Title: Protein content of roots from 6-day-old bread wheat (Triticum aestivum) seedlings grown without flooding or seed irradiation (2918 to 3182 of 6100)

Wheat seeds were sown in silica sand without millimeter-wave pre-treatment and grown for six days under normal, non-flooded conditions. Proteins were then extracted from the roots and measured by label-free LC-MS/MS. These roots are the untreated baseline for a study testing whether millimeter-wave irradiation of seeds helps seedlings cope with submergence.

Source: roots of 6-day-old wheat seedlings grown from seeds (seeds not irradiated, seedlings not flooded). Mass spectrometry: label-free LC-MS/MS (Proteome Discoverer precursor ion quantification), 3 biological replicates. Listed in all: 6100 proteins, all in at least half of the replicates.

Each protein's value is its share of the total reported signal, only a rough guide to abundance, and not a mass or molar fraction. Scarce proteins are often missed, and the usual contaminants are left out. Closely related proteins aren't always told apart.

gene_or_accession	accession	name	abundance (ppm)
LOC123119439	A0A3B6MKY4	Glutathione transferase	24
LOC123044053	A0A3B5XXS0	Procollagen-proline 4-dioxygenase	24
1-FEHw2	Q84LA1	Fructan 1-exohydrolase w2	24
LOC123079190	A0A3B6GW97	Tr-type G domain-containing protein	24
LOC123106544	A0A3B5YS02	Uncharacterized protein	24
LOC778397	A0A3B5Y6C7	Aspartic proteinase	24
LOC123123401	A0A3B6N0W6	Mitochondrial Rho GTPase	24
Pr-1-21	A0A0A7AC96	Pathogenesis-related protein 1-21	24
TRAES_3BF273400020CFD_c1	A0A077RFQ1	(bread wheat) hypothetical protein	24
LOC123182530	A0A3B5ZY58	acylaminoacyl-peptidase	24
LOC123098747	A0A3B6JNP9	Cysteinyl-tRNA synthetase	24
LOC123181558	A0A3B5ZVX5	Chitinase	24
LOC123135892	A0A3B6PI96	GHMP kinase N-terminal domain-containing protein	24
TRAES_3BF130100010CFD_c1	A0A077RT78	Pyruvate decarboxylase	24
LOC123144155	A0A3B6QCS8	Inositol-1-monophosphatase	24
LOC123058044	A0A3B6ECN7	Uncharacterized protein	24
LOC123078119	A0A3B6GUL8	Uncharacterized protein	24
LOC123052142	A0A3B6C304	UDP-arabinopyranose mutase	24
LOC123166765	A0A3B6TU27	Signal recognition particle 19 kDa protein	24
LOC123180349	A0A3B5ZPN5	Uncharacterized protein	24
A0A3B6IT82	A0A3B6IT82	Annexin	24
LOC123103589	A0A3B6KIJ3	Uncharacterized protein	24
LOC123078294	A0A3B6GV80	WD40 repeat-containing protein SMU1	24
A0A3B6KEH6	A0A3B6KEH6	1-acylglycerol-3-phosphate O-acyltransferase	24
LOC123080097	A0A3B6H2V7	Signal recognition particle subunit SRP72	24
A0A3B6FZB8	A0A3B6FZB8	Protein kinase domain-containing protein	24
LOC543243	O24396	Adenylosuccinate synthetase, chloroplastic	24
LOC123096731	A0A3B6JGN3	Elongin-C	24
LOC123190262	A0A3B6B5E1	Calcium-transporting ATPase	24
A0A3B6TPI5	A0A3B6TPI5	Fe2OG dioxygenase domain-containing protein	24
A0A3B6JM94	A0A3B6JM94	VPS9 domain-containing protein	24
A0A3B6SLE4	A0A3B6SLE4	AAI domain-containing protein	24
Taxi-IV	Q5TMB2	Xylanase inhibitor TAXI-IV	24
LOC123168092	A0A3B6TM16	AAA domain-containing protein	24
LOC123079147	A0A3B6GVJ6	HABP4_PAI-RBP1 domain-containing protein	24
LOC123043927	A0A3B6C1B8	Rhomboid-like protein 19	24
LOC123161268	A0A3B6SIU4	AAA domain-containing protein	24
A0A3B6B3W7	A0A3B6B3W7	Ubiquitin-like domain-containing protein	24
LOC123086003	A0A3B6HVG9	SAP domain-containing protein	24
LOC123098075	A0A3B6JJE1	Glutathione S-transferase	23
LOC123080072	A0A3B6GYC2	Sep15_SelM domain-containing protein	23
LOC123121237	W5FSR5	UBC core domain-containing protein	23
LOC123091921	A0A3B6IQ57	Reticulon-like protein	23
LOC123190240	A0A3B6B3Z5	Nuclear pore complex protein NUP88	23
A0A3B6D992	A0A3B6D992	glycerol-3-phosphate dehydrogenase	23
LOC123187332	A0A3B6AR36	V-SNARE coiled-coil homology domain-containing protein	23
A0A3B6H1D4	A0A3B6H1D4	Ras-related protein Rab11C	23
LOC123096693	A0A3B6JIE9	PRA1 family protein	23
LOC123160267	A0A3B6SGQ0	Peptidyl-prolyl cis-trans isomerase	23
LOC123115098	A0A3B5YVC3	Uncharacterized protein	23
LOC123080347	A0A3B6H405	Peptidase C14 caspase domain-containing protein	23
LOC123163949	A0A3B6TNN0	AAA domain-containing protein	23
LOC123137334	A0A3B6PLJ5	High-affinity nitrate transporter	23
LOC123105427	A0A3B6KR59	Eukaryotic translation initiation factor 3 subunit B	23
LOC123061659	A0A3B6EGL9	Aspartic proteinase	23
LOC123189035	A0A3B6AZ03	SWIB domain-containing protein	23
A0A3B6HRQ3	A0A3B6HRQ3	Matrin-type domain-containing protein	23
A0A3B6RKH6	A0A3B6RKH6	PCI domain-containing protein	23
LOC123122058	A0A3B6MUN7	Uridine kinase	23
LOC123098437	A0A1D5XAT0	Uncharacterized protein	23
LOC123099084	A0A1D5XIN1	Small nuclear ribonucleoprotein Sm D2	23
LOC123189833	A0A3B6B1E0	Armadillo-like repeats domain-containing protein	23
LOC123054945	A0A3B5Y2G4	Chitinase	23
A0A3B6CED3	A0A3B6CED3	Inositol-pentakisphosphate 2-kinase	23
TRAES_3BF045600060CFD_c1	W5D768	3-hydroxyacyl-CoA dehydrogenase	23
LOC123144044	A0A3B6QF80	Clp R domain-containing protein	23
LOC123132646	A0A3B6NNM8	TBCC domain-containing protein 1	23
LOC123135568	A0A3B6PFE9	RRM domain-containing protein	23
LOC123077248	A0A3B6GQY5	PKS_ER domain-containing protein	23
LOC123059966	A0A3B6EBN5	BOWMAN_BIRK domain-containing protein	23
TRAES_3BF028200050CFD_c1	A0A077RX33	Abhydrolase_3 domain-containing protein	23
LOC123151628	A0A3B6RIG6	Peroxidase	23
TUBA-5D	A4K4Z0	Tubulin alpha chain	23
LOC123135553	A0A3B6PH58	ATP-dependent helicase BRM	23
A0A3B6MWE3	A0A3B6MWE3	DUF3700 domain-containing protein	23
LOC123085145	A0A3B6HQU7	Glucan endo-1,3-beta-D-glucosidase	23
LOC123136706	A0A3B6PLK9	ZAC	23
LOC123144999	A0A3B6QIV3	Uncharacterized protein	23
LOC123086170	A0A3B6HW57	Beta-adaptin-like protein	23
CAMPLR22A2D_LOCUS566	A0A1D5UV36	Genome assembly, chromosome: II	23
LOC123143652	A0A3B6QB40	DNA polymerase V	23
LOC123145116	A0A3B6QIP8	AAI domain-containing protein	23
A0A3B6JR28	A0A3B6JR28	PRP1 splicing factor N-terminal domain-containing protein	23
LOC123181397	A0A3B5ZTH9	Glutathione S-transferase	23
LOC123127631	A0A3B6NRB2	Pre-mRNA-splicing factor ISY1	23
A0A3B6PG11	A0A3B6PG11	Uncharacterized protein	23
LOC123154578	A0A3B6RFE5	TPT domain-containing protein	23
LOC123138195	A0A3B6PRT7	CRAL-TRIO domain-containing protein	23
LOC123092543	A0A3B6IQK0	Cation_ATPase_N domain-containing protein	23
A0A3B6PN45	A0A3B6PN45	Prohibitin	23
LOC123180059	A0A3B5ZNC5	YTH domain-containing protein	23
CAMPLR22A2D_LOCUS4107	W5C092	Genome assembly, chromosome: II	23
LOC123043824	A0A3B6C0V6	NAD(P)H dehydrogenase (quinone)	23
A0A3B6TR65	A0A3B6TR65	ANK_REP_REGION domain-containing protein	23
LOC123132342	A0A3B6NME9	Dynamin-type G domain-containing protein	23
A0A3B5YT00	A0A3B5YT00	Nuclear pore complex protein	23
LOC123067951	A0A3B5Y6G3	TMF_TATA_bd domain-containing protein	23
LOC123150844	A0A3B6R9I1	Uncharacterized protein	23
A0A3B6EBN3	A0A3B6EBN3	Golgi to ER traffic protein 4 homolog	23
LOC123158003	A0A3B6SLN1	Probable cytosolic iron-sulfur protein assembly protein CIAO1 homolog	23
LOC123102624	A0A3B6KE82	Uncharacterized protein	22
osjnba0067N01.15	Q70AJ1	Cyclin-dependent kinases regulatory subunit	22
A0A3B6NTA2	A0A3B6NTA2	RRM domain-containing protein	22
LOC123188196	A0A3B6AWA4	Phytocyanin domain-containing protein	22
LOC123104202	A0A3B6KIV9	Epimerase domain-containing protein	22
LOC123120817	A0A3B5YVB1	RRM domain-containing protein	22
LOC123112908	A0A3B6LQ60	TPR_REGION domain-containing protein	22
CAMPLR22A2D_LOCUS2992	A0A2X0SIY5	Deubiquitinating enzyme MINDY-3	22
LOC123128627	A0A3B6NW22	Subtilisin-like protease	22
A4ZIZ6	A4ZIZ6	Monomeric alpha-amylase inhibitor	22
A0A3B6JMG0	A0A3B6JMG0	AAI domain-containing protein	22
LOC123125494	A0A3B5YXW5	Plant intracellular Ras-group-related LRR protein 5	22
CAMPLR22A2D_LOCUS1770	A0A2X0S3J7	SUMO-activating enzyme subunit	22
A0A3B5YY75	A0A3B5YY75	Inositol-tetrakisphosphate 1-kinase	22
LOC123054933	A0A3B5Y2F9	DLH domain-containing protein	22
LOC123051178	A0A3B6D588	Peptidylprolyl isomerase	22
TRAES_3BF274300020CFD_c1	A0A077RWF2	Protein kinase domain-containing protein	22
LOC123063286	A0A3B5Y4R1	Trehalose 6-phosphate phosphatase	22
LOC123167085	W5I6L2	HVA22-like protein	22
LOC123099037	A0A3B6JRM0	1,3-beta-glucan synthase	22
A0A3B6TC94	A0A3B6TC94	Glycosyltransferase	22
LOC123132558	A0A3B5YYW2	Glycosyltransferase 61 catalytic domain-containing protein	22
A0A3B6TLH3	A0A3B6TLH3	Metaxin	22
FBA16	A0A2P1E8S5	Fructose-bisphosphate aldolase	22
LOC123077144	A0A3B6GML9	E3 ubiquitin-protein ligase	22
LOC123060025	A0A3B6EBZ6	14_3_3 domain-containing protein	22
LOC123191132	A0A3B6B9G2	RCK N-terminal domain-containing protein	22
LOC123090747	A0A3B6IL12	Uncharacterized protein	22
LOC123143718	A0A3B6QB28	Glucan endo-1,3-beta-D-glucosidase	22
LOC123187909	A0A3B6AV38	Protein kinase domain-containing protein	22
LOC123110027	A0A3B6LD45	Sucrose transport protein SUT2	22
LOC123102069	A0A3B6KCN8	AA_permease_C domain-containing protein	22
LOC123106008	A0A3B5YSJ2	Uncharacterized protein	22
LOC123131635	A0A3B6NJU6	Nitrate reductase	22
LOC123139404	A0A3B6PT07	PKS_ER domain-containing protein	22
A0A3B6AVD3	A0A3B6AVD3	Small nuclear ribonucleoprotein G	22
A0A3B6RMW1	A0A3B6RMW1	RING-type domain-containing protein	22
LOC123070350	A0A3B6EH00	Uncharacterized protein	22
LOC123087659	A0A3B6I0U3	Protein kinase domain-containing protein	22
LOC123172092	A0A3B6U8Y1	GOLD domain-containing protein	22
TRAES_3BF117500070CFD_c1	A0A077S4P9	Uncharacterized protein	22
LOC123188705	A0A3B6AWW3	TPR_REGION domain-containing protein	22
A0A3B5Z0G2	A0A3B5Z0G2	SelT-like protein	22
LOC123120651	A0A3B6MPS2	RPOLD domain-containing protein	22
A0A3B6QGM8	A0A3B6QGM8	Glycerophosphodiester phosphodiesterase	22
LOC123054211	A0A3B6DLA7	Glycosyltransferase	22
A0A3B6C4X9	A0A3B6C4X9	ATP-synt_DE_N domain-containing protein	22
LOC123122925	A0A3B6MYA7	Protein kinase domain-containing protein	22
LOC123131549	A0A3B6NIK2	FG-GAP repeat-containing protein	22
LOC123080877	A0A3B6H455	Thioredoxin domain-containing protein	22
LOC123137963	A0A3B5Z274	Transcription elongation factor spt6	22
LOC123059857	A0A3B6E987	Eukaryotic translation initiation factor 3 subunit A	22
LOC123154933	A0A3B6R7D9	Cytochrome P450	22
TRAES_3BF008800130CFD_c1	W5CYH6	Peroxidase	22
LOC123063110	A0A3B6EPS2	RRM domain-containing protein	22
LOC123123552	A0A3B6N2L4	DEX1 C-terminal domain-containing protein	22
A0A3B6RK03	A0A3B6RK03	Tyrosine--tRNA ligase	22
LOC123103302	A0A3B5YQF9	Uncharacterized protein	22
LOC123130236	A0A3B5YY70	NAC-A/B domain-containing protein	22
VP2-B	A0A3B6SP42	H(+)-exporting diphosphatase	22
LOC123096004	A0A3B6IPD5	Pept_C1 domain-containing protein	22
LOC123090483	A0A3B6IK37	Short-chain dehydrogenase/reductase	22
LOC123114016	A0A3B6LWH8	TOG domain-containing protein	22
LOC123093815	A0A3B6IZJ9	Protein kinase domain-containing protein	22
LOC123136793	A0A3B6PLZ8	Histone H2A	22
LOC123180758	A0A3B5ZR50	RING-type domain-containing protein	22
A0A3B6A0F4	A0A3B6A0F4	Cyclic phosphodiesterase	22
LOC123170262	A0A3B6TSC7	Amino_oxidase domain-containing protein	22
LOC123123586	A0A3B6N2S9	AB hydrolase-1 domain-containing protein	22
LOC123102593	A0A3B6KBI4	Pectate lyase superfamily protein domain-containing protein	22
pdil7-1	D8L9C0	Putative PDI-like protein	22
A0A3B6PEW8	A0A3B6PEW8	Acetyltransferase component of pyruvate dehydrogenase complex	22
LOC123064834	A0A3B5Y4Y0	Aldedh domain-containing protein	22
LOC123134346	A0A3B5Z0I3	NmrA domain-containing protein	22
A0A3B6LK92	A0A3B6LK92	Succinate dehydrogenase subunit 7, mitochondrial	22
LOC123104239	A0A3B6KI58	Uncharacterized protein	21
LOC123138165	A0A3B6PPF9	Peptidase_M48 domain-containing protein	21
TRAES_3BF066100010CFD_c1	A0A077RXF0	NADH-cytochrome b5 reductase	21
TRAES_3BF063600060CFD_c1	A0A077RYM3	Uncharacterized protein	21
LOC123112030	A0A3B6LMB6	indole-3-pyruvate monooxygenase	21
LOC123150388	A0A3B6RGW4	Peptidase A1 domain-containing protein	21
LOC123045627	A0A3B6C7W0	Protein-serine/threonine phosphatase	21
LOC123160685	A0A3B6RB60	Phosphoserine phosphatase	21
LOC123065791	A0A3B5Y5Q7	Uncharacterized protein	21
LOC123077403	A0A3B6GMA9	Translation machinery-associated protein 22	21
LOC123080239	A0A1D6DIM7	Obg-like ATPase 1	21
TRAES_3BF013000040CFD_c1	W5D5P0	Uncharacterized protein	21
LOC123189560	A0A3B6AZK5	MI domain-containing protein	21
LOC123119862	A0A3B6MMQ1	Glutathione synthetase	21
TRAES_3BF041800050CFD_c1	W5D6A6	V-type proton ATPase subunit a	21
LOC123095646	A0A3B6JCK6	SEC7 domain-containing protein	21
LOC123137375	A0A3B6PKH0	PCI domain-containing protein	21
A0A3B6AZ75	A0A3B6AZ75	Myb-like domain-containing protein	21
TRAES_3BF009700040CFD_c1	W5CPC6	NAB domain-containing protein	21
LOC123187564	A0A3B6ATJ4	Potassium transporter	21
LOC123053661	A0A3B6DFN5	galactinol--sucrose galactosyltransferase	21
LOC123125918	A0A3B6N065	Glycosyltransferase	21
LOC123091792	A0A3B6IRJ0	WD_REPEATS_REGION domain-containing protein	21
LOC123119935	A0A3B6LGZ3	Phosphatidylinositol-3,4,5-trisphosphate 3-phosphatase	21
LOC123087591	A0A3B6I1Z6	Epimerase domain-containing protein	21
LOC123105388	A0A3B6KRP2	Abhydrolase_3 domain-containing protein	21
LOC123165508	A0A3B6TDP7	DSBA domain-containing protein	21
LOC123080549	A0A3B6H5B6	MSP domain-containing protein	21
LOC123078918	A0A0H4TM98	Chitinase	21
Q2V065	Q2V065	Cytochrome P450	21
LOC123144500	A0A3B6QG94	Protein phosphatase 1 regulatory subunit pprA	21
LOC123188590	A0A3B5XVQ8	IU_nuc_hydro domain-containing protein	21
LOC123078997	A0A3B6GVH3	Glutaredoxin-dependent peroxiredoxin	21
LOC123096493	A0A3B6JF69	Omp85 domain-containing protein	21
HOP	F8RP11	Hsp70-Hsp90 organizing protein	21
LOC123110116	A0A3B6LDG2	Malate dehydrogenase	21
LOC123122578	A0A3B6MVG2	PB1 domain-containing protein	21
LOC123097328	A0A3B6JJY5	Proteasome subunit alpha type	21
LOC123047110	A0A3B6CES2	Polysacc_synt_4 domain-containing protein	21
LOC123187285	A0A3B6AQU5	MPN domain-containing protein	21
LOC123110232	A0A3B6LE21	Serine/threonine-protein phosphatase	21
LOC123128230	A0A3B6NT20	Transmembrane 9 superfamily member	21
LOC123043938	A0A3B6C407	Protein SSUH2 homolog	21
TRAES_3BF098600070CFD_c1	A0A077RR83	Peptide N-acetyl-beta-D-glucosaminyl asparaginase amidase A N-terminal domain-containing protein	21
LOC123080244	A0A3B6GZ62	Prolyl-tRNA synthetase	21
LOC123080261	A0A3B6H0D3	Peptidylprolyl isomerase	21
TaBAHD3	F6IB54	Putative feruloyl transferase	21
LOC123144318	A0A3B6QDN5	Protein kinase domain-containing protein	21
LOC123090793	A0A3B6IJU2	TOG domain-containing protein	21
A0A3B5XYD6	A0A3B5XYD6	ER membrane protein complex subunit 1	21
LOC123144087	A0A3B6QCR6	VID27 domain-containing protein	21
TaXTH4	Q56TP1	Xyloglucan endotransglucosylase/hydrolase	21
LOC123124562	A0A3B6MNY1	Stress-response A/B barrel domain-containing protein	21
LOC123151949	A0A3B6RF06	Fe2OG dioxygenase domain-containing protein	21
LOC123184887	A0A3B6AT12	Abhydrolase_3 domain-containing protein	21
LOC123078568	A0A3B6GWL3	Protein kinase domain-containing protein	21
A0A3B5ZYH2	A0A3B5ZYH2	Mic1 domain-containing protein	21
LOC123085594	A0A3B6HQE1	E1 ubiquitin-activating enzyme	21
LOC100415858	A0A3B5YYG8	Ubiquitin-like protein	21
LOC123169869	A0A3B6TXK6	Peroxidase	21
LOC123085830	A0A3B6HV46	NAC-A/B domain-containing protein	21
LOC123105750	A0A3B6KSY1	PH domain-containing protein	21
LOC100127082	A8DNN6	Cinnamoyl-CoA reductase	21
LOC123044195	A0A3B6C518	FYVE-type domain-containing protein	21
LOC123190948	A0A3B6B779	Reticulon-like protein	21
LOC123079970	A0A3B6H2Q3	LigB domain-containing protein	21
TRAES_3BF151200030CFD_c1	A0A077RXJ4	Uncharacterized protein	21
LOC123148973	A0A3B5Z6N8	Protein-serine/threonine phosphatase	21
LOC123142902	A0A3B6QA61	TPR_REGION domain-containing protein	20
LOC123062658	A0A3B5Y432	Glycosyltransferase 2-like domain-containing protein	20
LOC123180333	A0A3B5ZPJ8	Peroxidase	20
LOC123190254	A0A3B6B4E4	Ubiquitin-specific protease family C19-related protein	20
LOC123080735	A0A3B6H5V2	HP domain-containing protein	20
LOC123042797	A0A3B6CIY5	C2 domain-containing protein	20
CAMPLR22A2D_LOCUS3593	W5C0Q7	Genome assembly, chromosome: II	20
LOC123155691	A0A3B6STT5	Protein kinase domain-containing protein	20
A0A3B6MSD0	A0A3B6MSD0	Fe2OG dioxygenase domain-containing protein	20
LOC123068029	A0A3B5Y6J0	3-deoxy-manno-octulosonate cytidylyltransferase	20
LOC123157083	B5TQZ1	Truncated hemoglobin Hb2b	20
LOC123191101	A0A3B6U9R7	Nudix hydrolase domain-containing protein	20
LOC123146631	A0A3B5Z5V3	Putative rRNA methyltransferase	20
LOC123069164	A0A3B6FIB7	Subtilisin-like protease	20
LOC123125277	A0A3B6MVI8	Knot1 domain-containing protein	20
LOC123096600	A0A3B6JFI9	Threonine dehydratase	20
LOC123156903	A0A3B6RLQ1	Large ribosomal subunit protein uL1c	20
LOC123039588	A0A3B5XWK5	PHD-type domain-containing protein	20
LOC123068645	A0A3B6FGR2	Glutathione hydrolase	20
LOC123046567	A0A3B6CEK9	ENTH domain-containing protein	20
LOC123188004	A0A3B6AV15	Mitochondrial import inner membrane translocase subunit TIM17-2-like	20
A0A3B5ZTB7	A0A3B5ZTB7	PRP1 splicing factor N-terminal domain-containing protein	20